# Canis lupus STRAP – Serine/threonine kinase receptor associated protein

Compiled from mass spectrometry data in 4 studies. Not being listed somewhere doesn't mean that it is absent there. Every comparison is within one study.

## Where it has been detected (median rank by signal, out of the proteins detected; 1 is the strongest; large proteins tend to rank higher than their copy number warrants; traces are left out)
SI-6 cells (Canis lupus familiaris with Influenza A virus): no. 410 of 1300 (1 study)
MDCK cells (Canis lupus familiaris with Influenza A virus): no. 510 of 1300 (1 study)

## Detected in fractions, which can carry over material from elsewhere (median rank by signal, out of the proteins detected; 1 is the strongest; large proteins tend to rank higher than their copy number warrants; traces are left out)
jejunum, mucus: no. 740 of 3500 (1 study)
dog uterine stromal cells, extracellular vesicles: no. 600 of 2200 (1 study)
proximal colon, mucus: no. 880 of 3200 (1 study)
ileum, mucus: no. 880 of 3100 (1 study)
duodenum, mucus: no. 910 of 3300 (1 study)

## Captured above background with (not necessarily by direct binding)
streptavidin pull-downs of APEX2 proximity-labelled proteins from MDCK-II cells; Pals1-APEX2-EGFP with H2O2 (0 min) vs no-peroxide control: 11-fold (n=3)